**PHACTR4 (Phosphatase and actin regulator 4) in Homo sapiens (entries 1 to 229 of 459)**

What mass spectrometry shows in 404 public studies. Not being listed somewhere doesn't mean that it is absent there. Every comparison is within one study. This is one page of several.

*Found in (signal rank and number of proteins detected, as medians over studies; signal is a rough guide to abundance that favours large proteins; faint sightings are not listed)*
SNU-423 cells	no. 860 of 6600 (1 study)
Hep3B2.1-7 cells	no. 1500 of 6600 (1 study)
hESC-derived organoids	no. 1600 of 7200 (1 study)
HCT-15 cells	no. 1700 of 5900 (2 studies, 1100 to 2400)
stem cell-derived islets	no. 1600 of 4700 (1 study)
mammary xenograft tumor (Homo sapiens with Mus musculus)	no. 2100 of 8100 (1 study)
glomeruli	no. 1600 of 4000 (2 studies, 1200 to 2000)
pancreatic cancer cell lines	no. 1500 of 3500 (1 study)
glomerulus	no. 1100 of 1800 (2 studies, 980 to 1200)
BT-549 cells	no. 2200 of 7000 (3 studies, 2000 to 4900)
Hs 578T cells	no. 2000 of 5500 (1 study)
iPSC-derived neuronal cells	no. 2400 of 7600 (1 study)
Huh7 cells (Homo sapiens with SARS coronavirus)	no. 2200 of 6500 (1 study)
choroid plexus organoids	no. 2300 of 6300 (1 study)
SK-MEL-28 cells	no. 3000 of 11000 (1 study)
1321N1 cells	no. 3000 of 11000 (1 study)
pluripotent stem cell-derived neurons	no. 1900 of 4100 (1 study)
VL-17A cells	no. 2400 of 6100 (1 study)
embryoid bodies	no. 2600 of 7200 (1 study)
cultured breast cell line	no. 2600 of 6900 (1 study)
KBM-7 cells	no. 2700 of 7500 (1 study)
SaOS-2 cells	no. 2300 of 5400 (2 studies, 2000 to 2500)
Huh7 cells (Homo sapiens with MERS coronavirus)	no. 2600 of 6900 (1 study)
RC-K8 cells	no. 2800 of 7800 (1 study)
NT2 cells	no. 2500 of 6100 (2 studies, 1400 to 3600)
aortic smooth muscle cells	no. 2400 of 5300 (1 study)
iPSC-derived neural cells	no. 3000 of 8300 (1 study)
esophagus	no. 2600 of 6000 (1 study)
OVCAR-8 cells	no. 2700 of 6600 (1 study)
SK-OV-3 cells	no. 2100 of 3900 (3 studies, 880 to 3300)
22Rv1 cells	no. 2400 of 4900 (3 studies, 2100 to 3400)
induced pluripotent stem cells	no. 3000 of 7800 (10 studies, middle half 2300 to 3700)
soleus muscle	no. 2600 of 5800 (1 study)
mammary epithelial and breast cancer cell lines	no. 2300 of 4300 (1 study)
LM2 cells	no. 3000 of 7400 (1 study)
UT-7 cells	no. 2700 of 5900 (1 study)
bronchial epithelial cells (Homo sapiens with Severe acute respiratory syndrome-related coronavirus)	no. 2600 of 5400 (1 study)
Ramos cells	no. 3000 of 6800 (1 study)
neural progenitor cells	no. 3100 of 7500 (2 studies, 2700 to 3600)
bronchial epithelial cells (Homo sapiens with Severe acute respiratory syndrome coronavirus 2)	no. 2600 of 5400 (1 study)
embryonic stem cells	no. 3300 of 8100 (4 studies, 2600 to 4000)
induced neurons	no. 3200 of 7600 (3 studies, 2400 to 4000)
HaCaT cells (Homo sapiens with Human alphaherpesvirus 1)	no. 3000 of 6600 (1 study)
RPMI-8226 cells	no. 2900 of 6200 (2 studies, 2200 to 3700)
bladder cancer cell lines	no. 2600 of 4900 (1 study)
K029A cells	no. 3000 of 6600 (1 study)
U-87 MG cells	no. 3300 of 7900 (2 studies, 3100 to 3600)
DKFZ-BT40 cells	no. 2900 of 5600 (1 study)
bronchial epithelial cells	no. 2800 of 5500 (1 study)
intestinal organoid monolayers (Homo sapiens with microbial community)	no. 3000 of 6300 (1 study)
cerebral organoids	no. 3200 of 7200 (4 studies, 2500 to 4300)
451Lu cells	no. 2400 of 4000 (1 study)
prostate tumor orthograft (Homo sapiens with Mus musculus)	no. 2100 of 3100 (1 study)
MD55A3 cells	no. 3400 of 7700 (1 study)
U2OS cells	no. 3400 of 7700 (6 studies, 2800 to 4700)
renal proximal tubular epithelial cells (Homo sapiens with BK polyomavirus)	no. 3300 of 7500 (1 study)
fibroblasts (Homo sapiens with Murine respirovirus)	no. 3300 of 7300 (1 study)
kidney tubules	no. 2700 of 5000 (1 study)
colon	no. 2700 of 4800 (1 study)
Caco-2 cells	no. 2800 of 5200 (3 studies, 2700 to 5000)
renal proximal tubular epithelial cells	no. 3400 of 7500 (1 study)
neural stem cells	no. 3600 of 8400 (2 studies, 2900 to 4200)
A1847 cells	no. 2600 of 4400 (1 study)
NT2-D1 cells	no. 2700 of 4800 (1 study)
GAMG cells	no. 3300 of 7000 (2 studies, 2800 to 3700)
H4 cells	no. 2800 of 5100 (1 study)
OVSAHO cells	no. 2800 of 5000 (1 study)
BeWo b30 cells	no. 2300 of 3400 (1 study)
MDA-MB-468 cells	no. 3800 of 8800 (2 studies, 3600 to 3900)
Huh7 cells	no. 3600 of 7900 (6 studies, 2300 to 5000)
PC-3 cells	no. 3500 of 7500 (4 studies, 2100 to 5900)
H1299 cells	no. 3500 of 7500 (2 studies, 3200 to 3800)
OV81.2 cells	no. 3400 of 7200 (1 study)
KMS-34 cells	no. 2800 of 4700 (1 study)
kidney tubulointerstitium	no. 3300 of 6800 (1 study)
HepG2 cells	no. 3600 of 7700 (13 studies, middle half 3100 to 3900)
BT-474 cells	no. 3200 of 6100 (3 studies, 2300 to 4800)
Ewing sarcoma cells	no. 3500 of 7300 (1 study)
hTERT RPE-1 cells	no. 3600 of 7800 (2 studies, 2500 to 4700)
SKOV3-IP1 cells	no. 3300 of 6300 (1 study)
ARPE-19 cells	no. 3700 of 8300 (1 study)
foreskin fibroblasts	no. 3500 of 7200 (1 study)
stratum corneum	no. 2500 of 3500 (1 study)
MEL202 R625G-DEG cells	no. 3700 of 7900 (1 study)
A549 cells (Homo sapiens with Simian adenovirus Y25 with Severe acute respiratory syndrome coronavirus 2)	no. 3300 of 6400 (1 study)
SCaBER cells	no. 3100 of 5400 (1 study)
DKFZ-BT66 cells	no. 3200 of 5700 (1 study)
lentoid bodies	no. 3900 of 8700 (1 study)
LM3 cells	no. 3100 of 5300 (1 study)
urothelial cells (Homo sapiens with BK polyomavirus)	no. 3700 of 7500 (1 study)
neutrophils	no. 2600 of 3800 (2 studies, 1800 to 3500)
HT-1080 cells	no. 4000 of 8900 (1 study)
A-498 cells	no. 3700 of 7400 (1 study)
EBC-1 cells	no. 3600 of 7100 (1 study)
urothelial cells	no. 3700 of 7500 (1 study)
MOLT-4 cells	no. 3000 of 5000 (1 study)
NCI-H2030 cells	no. 3200 of 5600 (2 studies, 3000 to 3500)
BT-20 cells	no. 3900 of 8100 (1 study)
cervical squamous cell carcinoma cells	no. 3400 of 6300 (1 study)
iPSC-derived retinal pigment epithelium	no. 3800 of 7600 (1 study)
NCI-H929 cells	no. 4000 of 8500 (1 study)
HFF-1 cells (Homo sapiens with Human betaherpesvirus 5)	no. 3100 of 5100 (1 study)
VCaP cells	no. 3700 of 7100 (1 study)
HEK293T cells	no. 3500 of 6400 (24 studies, middle half 2400 to 3900)
HaCaT cells	no. 4000 of 8400 (3 studies, 3400 to 5000)
kidney tubular epithelial cells	no. 4200 of 9200 (1 study)
cancer cell lines	no. 3700 of 6900 (2 studies, 3400 to 4000)
iPSC-derived cortical neurons	no. 3200 of 5500 (2 studies, 2900 to 3600)
T-ALL cells	no. 3800 of 7500 (1 study)
SH-SY5Y cells	no. 4100 of 8600 (8 studies, middle half 4000 to 4100)
Jurkat cells	no. 3900 of 7700 (5 studies, 3300 to 4900)
pancreatic duct-like organoids	no. 2900 of 4200 (1 study)
fibroblasts	no. 3900 of 7500 (2 studies, 3400 to 4400)
pericytes (Homo sapiens with Severe acute respiratory syndrome coronavirus 2)	no. 3600 of 6500 (1 study)
SNU-387 cells	no. 3600 of 6300 (2 studies, 3200 to 3900)
pericytes (Homo sapiens with Human immunodeficiency virus 1 with Severe acute respiratory syndrome coronavirus 2)	no. 3600 of 6500 (1 study)
H441 cells	no. 4000 of 7700 (2 studies, 3400 to 4500)
A549 cells (Homo sapiens with Influenza B virus)	no. 3300 of 5300 (1 study)
LS180 cells	no. 4700 of 11000 (1 study)
H9 embryonic stem cells	no. 3000 of 4600 (1 study)
A549 cells	no. 3900 of 7500 (12 studies, middle half 3500 to 4500)
RKO cells	no. 3800 of 7000 (3 studies, 3600 to 4000)
RS4;11 cells	no. 3500 of 5800 (1 study)
kidney cortex	no. 3600 of 6200 (1 study)
HCT116 cells	no. 3900 of 7400 (9 studies, middle half 2300 to 4500)
iPSC-derived neurons	no. 3800 of 6900 (5 studies, 2900 to 5300)
OCI-Ly1 cells	no. 4100 of 7900 (1 study)
AML cells	no. 3800 of 6600 (1 study)
brain organoids (Homo sapiens with Oropouche virus)	no. 3400 of 5200 (1 study)
MCF-7 cells	no. 4100 of 7800 (10 studies, middle half 3000 to 4600)
JJN-3 cells	no. 4300 of 8400 (1 study)
monocyte-derived macrophages	no. 3600 of 5800 (1 study)
HT-29 cells	no. 4300 of 8300 (4 studies, 3000 to 5500)
HFFF-TERT fibroblasts (Homo sapiens with Human betaherpesvirus 5)	no. 4100 of 7800 (1 study)
colorectal adenoma	no. 3700 of 6300 (2 studies, 3600 to 3900)
glioma stem cells	no. 4400 of 8500 (2 studies, 3500 to 5300)
prostate cancer cells	no. 4700 of 9600 (1 study)
mesenchymal stem cells	no. 4000 of 6900 (2 studies, 3400 to 4500)
DLD-1 cells	no. 4500 of 8900 (3 studies, 2500 to 4900)
OECM-1 cells	no. 3900 of 6700 (1 study)
MEG-01 cells	no. 4100 of 7400 (1 study)
ovarian tumor	no. 4300 of 8100 (2 studies, 3500 to 5100)
OVCAR-3 cells	no. 4500 of 8700 (2 studies, 4400 to 4500)
A375 cells	no. 4100 of 7400 (4 studies, 2100 to 5100)
induced hepatocytes	no. 3700 of 5900 (1 study)
AC16 cells	no. 3900 of 6500 (2 studies, 3800 to 3900)
iPSC-derived cardiomyocytes	no. 3900 of 6500 (3 studies, 3800 to 4600)
PANC-1 cells	no. 4100 of 7200 (4 studies, 3800 to 4600)
colon goblet cells	no. 4000 of 6800 (1 study)
BLM cells	no. 4300 of 7700 (1 study)
endothelial colony forming cells	no. 4500 of 8300 (1 study)
KYSE-270 cells	no. 4400 of 8300 (1 study)
tumor	no. 3900 of 6200 (1 study)
MFM223 and MDA-MB-231 cells	no. 4100 of 6900 (1 study)
A549-ACE2 cells (Homo sapiens with Severe acute respiratory syndrome coronavirus 2)	no. 3700 of 5700 (2 studies, 3500 to 3900)
K562 cells	no. 4100 of 7000 (15 studies, middle half 3200 to 4500)
HAP1 cells	no. 4300 of 7600 (5 studies, 1800 to 5500)
dermal microvascular endothelial cells	no. 4100 of 6700 (2 studies, 3700 to 4400)
KM12L4a cells	no. 3700 of 5600 (1 study)
MAST109 cells	no. 4600 of 8700 (1 study)
low-grade serous ovarian carcinoma cell lines	no. 3700 of 5500 (1 study)
iPSC-derived astrocytes (Homo sapiens with JC polyomavirus)	no. 4300 of 7600 (1 study)
LX-2 cells	no. 4300 of 7300 (2 studies, 3800 to 4700)
HEK293 cells	no. 4200 of 7200 (17 studies, middle half 3200 to 4700)
LNCaP cells	no. 4000 of 6300 (1 study)
JeKo-1 cells	no. 3800 of 5500 (1 study)
skin	no. 3700 of 5200 (1 study)
medulloblastoma	no. 4600 of 8200 (1 study)
A549-ACE2 cells	no. 3800 of 5700 (2 studies, 3600 to 4100)
HUVEC	no. 4800 of 8900 (2 studies, 4400 to 5200)
LPS141 cells	no. 4600 of 8200 (1 study)
HFFF-TERT fibroblasts	no. 4200 of 6900 (2 studies, 3900 to 4500)
U937 cells	no. 4400 of 7300 (1 study)
medulloblastoma tumor	no. 4600 of 8300 (1 study)
SW620 cells	no. 4400 of 7300 (2 studies, 4300 to 4400)
Caco-2 cells (Homo sapiens with Severe acute respiratory syndrome coronavirus 2)	no. 4100 of 6300 (2 studies, 3000 to 5100)
iPSC-derived myoblasts	no. 3900 of 5700 (1 study)
head and neck squamous cell carcinoma tumor	no. 5000 of 9200 (1 study)
telencephalic organoids	no. 4000 of 5900 (1 study)
pericytes	no. 4200 of 6500 (1 study)
MIA PaCa-2 cells	no. 4600 of 7800 (2 studies, 3900 to 5300)
SW480 cells	no. 4700 of 8200 (4 studies, 4400 to 5500)
umbilical vein endothelial cells	no. 4100 of 6200 (2 studies, 3800 to 4400)
colorectal cancer organoids	no. 4100 of 6200 (1 study)
A2780 cells	no. 4500 of 7300 (3 studies, 1500 to 4900)
Mast97 cells	no. 4900 of 8700 (1 study)
HUVEC-CS cells	no. 4000 of 5900 (1 study)
KCNR cells	no. 4900 of 8700 (1 study)
NCI-H1975 cells	no. 4700 of 7900 (1 study)
SUM159PT cells	no. 4400 of 6800 (2 studies, 3900 to 4800)
brain endothelial cells	no. 4900 of 8500 (1 study)
QBI-293 cells	no. 4400 of 7000 (1 study)
SNU-C5 cells (Homo sapiens with Escherichia coli)	no. 5100 of 9100 (1 study)
KM12 cells	no. 4400 of 6700 (1 study)
HMC3 cells	no. 4800 of 8100 (2 studies, 4400 to 5100)
MM.1S cells	no. 4700 of 7600 (2 studies, 4600 to 4700)
NCI-H660 cells	no. 5200 of 9500 (1 study)
brain microvascular endothelial cells	no. 4300 of 6500 (2 studies, 3400 to 5300)
HFFF-TERT fibroblasts (Homo sapiens with Vaccinia virus)	no. 4500 of 6900 (2 studies, 4000 to 4900)
DAOY cells	no. 4500 of 7000 (1 study)
CD34+ hematopoietic stem/progenitor cells	no. 4500 of 7000 (1 study)
jejunal mucosa	no. 4300 of 6400 (1 study)
SEM cells	no. 4800 of 8100 (1 study)
cancer-associated fibroblasts	no. 4300 of 6400 (1 study)
kidney endothelial cells	no. 5000 of 8500 (1 study)
OV231 cells	no. 4600 of 7200 (1 study)
Calu-3 cells (Homo sapiens with Severe acute respiratory syndrome coronavirus 2)	no. 4700 of 7400 (3 studies, 3500 to 4900)
HFFF2 cells (Homo sapiens with Human betaherpesvirus 5)	no. 4500 of 6800 (1 study)
aortic endothelial cells	no. 5100 of 8600 (1 study)
iPSC-derived cardiac cells	no. 4500 of 6800 (1 study)
SNU-C5 cells	no. 4900 of 8000 (1 study)
A431 cells	no. 4900 of 8000 (2 studies, 4500 to 5300)
organotypic epidermis	no. 4500 of 6700 (1 study)
SK-N-BE(2) cells	no. 4800 of 7600 (1 study)
mobilized peripheral blood CD34+ cells	no. 5100 of 8300 (1 study)
skin organoid epidermis	no. 4700 of 7100 (1 study)
Calu-3 cells	no. 4800 of 7400 (2 studies, 4700 to 5000)
Flp-In T-REx 293 cells	no. 5100 of 8300 (1 study)
LP-1 cells	no. 5100 of 8100 (1 study)
Huh7 cells (Homo sapiens with Severe acute respiratory syndrome coronavirus 2)	no. 4900 of 7600 (1 study)
colon organoids	no. 4900 of 7500 (1 study)
giant cell tumor of bone cells	no. 4700 of 7000 (1 study)
metastatic pancreatic ductal adenocarcinoma tumor	no. 4700 of 7000 (1 study)
cultured cancer cells	no. 5200 of 8300 (1 study)
prostate cancer organoids	no. 4800 of 7100 (1 study)
exocrine pancreas	no. 4700 of 6700 (1 study)
HFFF2 cells	no. 4700 of 6700 (1 study)
osteosarcoma cells	no. 4800 of 7100 (1 study)
T-REx-293 cells	no. 5400 of 8900 (1 study)